Sus scrofa TNS2 – Tensin 2 [F1SGG0]

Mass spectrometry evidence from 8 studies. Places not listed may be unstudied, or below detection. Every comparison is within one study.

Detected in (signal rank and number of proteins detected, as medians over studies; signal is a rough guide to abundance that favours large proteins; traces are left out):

  glomerulus | #210 of 1400 (1 study)
  lung | #1700 of 4600 (1 study)
  pancreas | #2200 of 6900 (1 study)
  right atrium | #2100 of 5200 (1 study)
  lung | #2300 of 6100 (1 study)
  left atrium | #2200 of 5200 (1 study)
  right ventricle | #2200 of 5000 (1 study)
  left ventricle | #2200 of 5000 (1 study)
  liver | #3200 of 5600 (1 study)
  endometrium | #3300 of 5100 (1 study)
  longissimus dorsi muscle | #3500 of 5100 (1 study)